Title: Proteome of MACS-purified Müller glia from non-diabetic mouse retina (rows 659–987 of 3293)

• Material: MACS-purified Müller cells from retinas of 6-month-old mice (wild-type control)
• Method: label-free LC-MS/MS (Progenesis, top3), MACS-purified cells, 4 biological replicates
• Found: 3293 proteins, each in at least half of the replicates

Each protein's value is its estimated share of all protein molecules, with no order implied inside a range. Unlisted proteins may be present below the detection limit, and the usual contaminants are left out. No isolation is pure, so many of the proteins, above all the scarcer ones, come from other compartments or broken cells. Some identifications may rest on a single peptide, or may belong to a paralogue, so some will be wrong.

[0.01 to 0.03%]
Symbol	Description	Matched species
AAK1		
ABCA4		
ABCB7		
ACAD8		
ACADSB	Acadsb	
ACOT11		
ACTR10		
ADSSL1	Adssl1	
AFG3L2		
AKR1B3		
AMPH		
ANXA4		
ANXA7		
APEX1		
APMAP	Apmap	
APOOL	Apool	
ARF5		
ARRB1		
ARVCF	Arvcf	
ASL		
B3GLCT	B3glct	
BLMH		
CALB2		
CAMKV	Camkv	
CAPZA1	Capza1	
CAPZB	Capzb	
CAR5B		
CARKD	Carkd	
CAV2		
CCT3		
CD200		
CFL1		
CISD2		
CNN3		
COPS2		
CORO1C		
CSNK2A1		
CSPG5		
CTBP1		
DAG1		
DCPS		
DDX1		
DDX23		
DHRS1		
DHRS7		
DHX9		
DNAJA2	Dnaja2	
DNAJC11	Dnajc11	
DNM1L		
DYNC1I2		
DYNC1LI1		
EEF1A2		
EIF4A1		
ERGIC1	Ergic1	
ERP44		
ETFA		
ETFDH	Etfdh	
FAM169A	Soluble lamin-associated protein of 75 kDa isoform X2	Neomonachus schauinslandi
FAM49A		
FAM49B		
FCHSD2	Fchsd2	
FDPS		
FECH		
FN3KRP		
G6PDX		
GAD2		
GBP2		
GDAP1		
GDPD1		
Gm29609	General transcription factor 3C polypeptide 2	Mus musculus
GNA13		
GPHN		
GPX4		
GSK3B		
GSPT1		
GUCY2F		
HADHB	Hadhb	
HIST1H1A		
HK2		
HMGA1-RS1		
HNRNPA3	Hnrnpa3	
HNRNPAB	Hnrnpab	
HNRNPD	Hnrnpd	
HNRNPK	Hnrnpk	
HP1BP3		
HSPA12A		
HUWE1		
IGSF8		
ING3		
ITGAV	Itgav	
JAK1		
JAM3		
KARS		
KCNJ10		
KCTD17		
KPNA3		
KRAS		
LMAN1		
LRPPRC	Lrpprc	
MAP1B		
MCU		
ME1		
ME2		
MGLL		
MLEC		
MPC1		
MRPL17		
MT-ATP6		
MTDH		
MTX2		
MUT		
NADK2		
NAE1		
NAP1L1		
NCAM2		
NCL		
NCLN		
NDRG3		
NDUFA11	Ndufa11	
NDUFA8	Ndufa8	
NDUFB10	Ndufb10	
NDUFB2	Ndufb2	
NDUFB4	Ndufb4	
NDUFB7	Ndufb7	
NDUFB9	Ndufb9	
NGFR		
NIPSNAP1	Nipsnap1	
NMT1		
NOMO1		
NONO		
OBSCN	Obscn	
OGDHL	Ogdhl	
OLA1		
OPN1MW		
OXR1		
PA2G4		
PABPC1	Pabpc1	
PAICS	Paics	
PCBP2		
PCDHB1	Pcdhb1	
PDE4D		
PDIA6		
PEBP1		
PFAS		
PGM1		
PGRMC2	Pgrmc2	
PHYHIPL	Phyhipl	
PIGM		
PIH1D1		
PPA2		
PPAP2B		
PPID		
PPME1		
PPP1R12B		
PPP3CA		
PREP		
PRODH	Prodh	
PRPF19		
PSAP		
PSMA4		
PSMB2		
PSMD6		
PTPN11		
PTPRA	Ptpra	
RAB13		
RAB21		
RAB35		
RAB3C		
RBP3		
RCN2		
RHOC		
RHOT1		
RNF2		
RNPEP	Rnpep	
RPL10A		
RPL13A		
RPL23A		
RPLP0		
RPRD1A		
RPS3A1		
RPS5		
RPS8		
RSBN1		
S100A1		
SCCPDH	Sccpdh	
SDHB		
SDR39U1		
SEPT11		
SEPT3		
SFXN1		
SLC17A7		
SLC4A10		
SLC6A9		
SLC7A5		
SMG8		
SMS		
SSB		
ST13		
STT3B		
STX18		
SVIL		
SYNCRIP	Syncrip	
SYNGR3	Syngr3	
TCHHL1	Tchhl1	
TEDDM2	Teddm2	
TIMM44		
TMED7		
TMEM35		
TMPO		
TOR1AIP1		
TRIP6		
TSHZ3		
TWF1		
UBA2		
UQCRQ	Uqcrq	
USP25		
VPS26B		
XPO1		
YAP1		
ZFP623		

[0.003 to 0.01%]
Gene	Protein name
ACO1	
ADSL	
AMPD2	
ANK2	
ANK3	
ARMC10	
ATP5H	
ATP6AP1	
ATXN10	
BC005561	
CEND1	
CHID1	
CLASP2	Clasp2
CLIC4	
CMPK2	
COMT	
COPS5	
COX6B1	
CPNE3	
CSAD	
CTNNA2	Ctnna2
CTNND1	Ctnnd1
CUL3	
CYB5R1	
D17WSU92E	
D8ERTD82E	
DDB1	
DDX17	
DEK	
DHDH	
DHX15	
DICER1	Dicer1
DMXL2	
ECI1	
EIF2S3X	
EIF3B	
EMC7	
EML2	
FARSB	Farsb
FKBP4	
GHITM	Ghitm
GM8730	
GNG5	
GUCY1A3	
GUCY1B3	
H2AFZ	
HARS	
HMGN1	
HNMT	
HNRNPA1	Hnrnpa1
HYOU1	
IGF2R	
ITGAE	Itgae
ITPA	
LAMP5	
MACF1	
MAGOH	Magoh
MAP2K1	
MBOAT7	Mboat7
MIF	
MT-ND4	
NDRG1	
NRCAM	Nrcam
OPLAH	Oplah
OPN1SW	
PDCD6IP	
PLSCR1	Plscr1
PPP2R4	
PPP5C	
PRKAR1A	Prkar1a
PSMA3	
PSMD13	
PTBP1	
RAB6B	
RBBP4	
RBP1	
RCN1	
RHEB	
RNASEK	Rnasek
RPL4	
RPL7A-PS3	
RPS11	
RPS2	
RPS25	
RPS26	
RPS27RT	
RUFY3	
RUVBL2	Ruvbl2
SCGN	
SIRPA	Sirpa
SLC15A2	
SLC24A1	
SLC27A1	
SNRPD2	Snrpd2
SSR1	
TARDBP	Tardbp
TARS	
TMEM33	
TMEM68	
TMX2	
TOMM20	
TOMM22	
TRIM12C	
TUBA1C	
UCHL1	
USMG5	
VARS	
VPS26A	
WIPI1	